## Mus musculus Znf394, Zinc finger protein 394

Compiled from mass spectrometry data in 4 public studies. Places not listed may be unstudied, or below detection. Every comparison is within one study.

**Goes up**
  mouse Hepa1-6 hepatoma cells; 6-AN/Cys@ZIF-8 (24 h) vs untreated: quantified only in 6-AN/Cys@ZIF-8 (n=4)

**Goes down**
  mouse oocytes and preimplantation embryos; late 1-cell embryo vs MII oocyte: 2.6-fold (n=3)

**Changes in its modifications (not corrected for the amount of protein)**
  S130 phosphorylation (Q9Z1D9): mouse 3T3-L1 adipocytes differentiated in culture; dexamethasone vs untreated, both insulin-stimulated: 1.8-fold higher (n=4)
  S130 phosphorylation (Q9Z1D9): mouse 3T3-L1 adipocytes differentiated in culture; dexamethasone vs untreated, both unstimulated: 1.8-fold higher (n=4)
  S130 phosphorylation (Q9Z1D9): mouse Ba/F3 cells expressing FLT3-ITD with the insertion in the juxtamembrane domain; quizartinib (24 h) vs untreated: 1.9-fold higher (n=4)